Title: LOC100912604 – Spermidine synthase, Rattus norvegicus [Q99MI5]

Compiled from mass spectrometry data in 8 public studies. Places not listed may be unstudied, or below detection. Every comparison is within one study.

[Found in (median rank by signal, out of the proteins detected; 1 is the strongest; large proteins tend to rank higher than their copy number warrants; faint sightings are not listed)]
  heart primordium: #620 of 7200 (1 study)
  oligodendrocyte precursor cells: #470 of 3400 (1 study)
  primitive heart tube: #700 of 7100 (1 study)
  thymus: #1300 of 3800 (1 study)
  PC12 cells: #1300 of 3600 (1 study)
  neurointermediate lobe of pituitary: #2000 of 7000 (1 study)
  Sertoli cells: #1800 of 4400 (1 study)
  spermatids: #1800 of 4200 (1 study)
  spermatocytes: #2200 of 4300 (1 study)
  heart: #3100 of 6700 (1 study)
  R28 cells: #2700 of 4200 (1 study)